Proteome of untreated human T47D breast cancer spheroids (rows 1–403 of 6858)

T47D is a luminal-type human breast cancer cell line that expresses estrogen and progesterone receptors. The cells were grown as three-dimensional spheroids in ultra-low-attachment plates. They were left untreated, as the control in a study of noradrenaline and propranolol effects, and whole spheroids were lysed for proteomics.

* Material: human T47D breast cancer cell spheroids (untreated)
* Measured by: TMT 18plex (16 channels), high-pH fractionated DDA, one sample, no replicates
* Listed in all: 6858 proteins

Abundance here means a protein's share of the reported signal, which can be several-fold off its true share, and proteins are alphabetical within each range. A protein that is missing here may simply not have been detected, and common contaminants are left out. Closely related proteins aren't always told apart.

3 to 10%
* KRT8

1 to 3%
* AHNAK
* KRT18
* KRT19

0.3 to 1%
* ALDOA
* DSP
* DYNC1H1
* EEF2
* FASN
* FKBP4
* H2BC12
* H4C1
* HNRNPA2B1
* HSP90AA1
* HSP90AB1
* HSP90B1
* HSPA5
* HSPA8
* HSPB1
* LMNA
* MYH9
* NCL
* NPM1
* P4HB
* PKM
* PLEC
* PRKDC
* RPS27A
* STIP1
* TUBB4B

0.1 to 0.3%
* ACLY
* ACTN4
* ANXA2
* ANXA6
* APRT
* ASS1
* ATP5F1A
* CALR
* CANX
* CCT5
* CFL1
* CLTC
* DDB1
* DHX9
* EEF1A1
* EEF1G
* EIF3A
* EIF4A1
* EIF4G1
* ENO1
* EPRS1
* EZR
* FLNB
* GANAB
* GAPDH
* GCN1
* GSN
* GSTM3
* H1-4
* H2AX
* H2BC21
* H3-7
* HMGB1
* HNRNPC
* HNRNPK
* HNRNPM
* HNRNPU
* HSPA1B
* HSPA4
* HSPA9
* HSPD1
* HUWE1
* HYOU1
* IDH2
* IQGAP1
* LMNB1
* LRPPRC
* MDH2
* MTHFD1
* MYOF
* NHERF1
* NME2
* NONO
* NPEPPS
* NUMA1
* PA2G4
* PARP1
* PDCD6IP
* PDIA3
* PDZK1
* PGK1
* PPIA
* PPIB
* PRDX1
* PRDX2
* RAB1A
* RPL15
* RPL3
* RPL6
* RPS19
* RPS3A
* RPS9
* S100A11
* SFPQ
* SLC25A3
* SLC25A5
* SPTAN1
* TFRC
* TPM4
* TPR
* TUBA1C
* UBA1
* VCP
* XRCC5
* XRCC6
* YWHAE

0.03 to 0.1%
* AARS1
* ACACA
* ACO2
* ACTA1
* ACTN1
* ADAR
* ADK
* AGR2
* AHCY
* ALDH18A1
* ALDH4A1
* ALDH6A1
* ALDH9A1
* ANXA5
* ANXA7
* AP2A1
* AP3B1
* ARCN1
* ARMT1
* ATIC
* ATL3
* ATP2A2
* ATP5F1B
* ATP5F1C
* BCAP31
* BLVRA
* BZW1
* CACYBP
* CAND1
* CAP1
* CAPRIN1
* CCDC6
* CCT2
* CCT3
* CCT4
* CCT6A
* CCT7
* CCT8
* CDV3
* CHD4
* CKAP4
* CKAP5
* CLIC3
* CLTA
* CNOT1
* COPA
* COPB1
* COPB2
* COPG1
* CORO1B
* CPT1A
* CRAT
* CS
* CSDE1
* CSE1L
* CTNNA1
* CTNNB1
* CTSD
* CTTN
* DARS1
* DCTN2
* DDX1
* DDX17
* DDX21
* DDX39B
* DDX3X
* DHX15
* DIAPH1
* DNAJC7
* DNM2
* DPP3
* ECHS1
* ECPAS
* EEA1
* EIF2S1
* EIF2S2
* EIF2S3
* EIF3C
* EIF3E
* EIF3J
* EIF4A2
* EIF4A3
* EIF4B
* EIF4H
* EIF5A
* ELOB
* EPHX1
* EPPK1
* ESYT1
* ETFB
* EVPL
* FBL
* FH
* FKBP5
* FN1
* FUBP1
* G6PD
* GARS1
* GART
* GDI2
* GLUD1
* GMPS
* GOLGA4
* GOLGB1
* GOT1
* GOT2
* GPI
* GSPT1
* GSS
* GTF2I
* GTPBP4
* H2AC20
* H2BC14
* HADH
* HADHA
* HADHB
* HARS1
* HDLBP
* HEXB
* HK1
* HNRNPA1
* HNRNPA3
* HNRNPL
* HNRNPR
* HNRNPUL2
* HSD17B4
* HSDL2
* HSPE1
* IARS1
* IARS2
* ILF2
* ILF3
* IMMT
* IMPDH2
* JUP
* KARS1
* KHSRP
* KPNB1
* KRT7
* KTN1
* LARS1
* LDHA
* LGALS1
* LMNB2
* LRBA
* LTA4H
* MACROH2A1
* MAGED2
* MAP4
* MATR3
* MCM4
* MCM5
* MCM6
* MCM7
* MDH1
* MTDH
* MYH10
* MYL12B
* MYL6
* NAA15
* NNT
* NOLC1
* NSF
* NUDC
* OLA1
* OPA1
* OSBP
* PABPC1
* PAK2
* PCBP1
* PCNA
* PDCD4
* PDIA4
* PFKP
* PGAM1
* PGD
* PHB2
* PHGDH
* PLS3
* POR
* PPA1
* PPIF
* PPL
* PPP2R1A
* PRDX5
* PRDX6
* PRKCSH
* PRPF19
* PRPF8
* PSMC1
* PSMC3
* PSMD1
* PSMD12
* PSMD2
* PSMD6
* PTBP1
* QARS1
* RAB11B
* RAB14
* RABEP1
* RACK1
* RAD50
* RANBP2
* RARS1
* RBBP7
* RBMX
* RDX
* RNPEP
* RPL10A
* RPL11
* RPL12
* RPL13
* RPL13A
* RPL17
* RPL21
* RPL23A
* RPL35A
* RPL4
* RPL7
* RPL7A
* RPL8
* RPLP0
* RPN1
* RPS10
* RPS11
* RPS13
* RPS16
* RPS18
* RPS2
* RPS25
* RPS3
* RPS4X
* RRBP1
* RRM1
* SARS1
* SEC16A
* SEC31A
* SEPTIN9
* SERBP1
* SF3B1
* SF3B2
* SHMT2
* SLC3A2
* SMARCA5
* SMC2
* SMC3
* SNCG
* SND1
* SNRNP200
* SNRNP70
* SPTBN1
* SPTBN2
* SQOR
* SRSF1
* SRSF6
* SSB
* SUPT16H
* SYNE2
* TAF15
* TAGLN2
* TALDO1
* TBRG4
* TCP1
* TKT
* TLN1
* TMED10
* TMED2
* TMED9
* TNKS1BP1
* TOMM70
* TOP1
* TOP2A
* TPI1
* TPM3
* TRAP1
* TRIM28
* TUFM
* UQCRC1
* UQCRC2
* USP5
* USP7
* VARS1
* VCL
* VDAC1
* VDAC2
* XPO1
* YWHAZ

The simple epithelial keratins 8, 18 and 19 lead the list, and desmoplakin is also present; together they mark the epithelial, luminal character of these cells. Fatty acid synthase and the steroid-receptor chaperone FKBP4 also rank high, as do several heat shock proteins.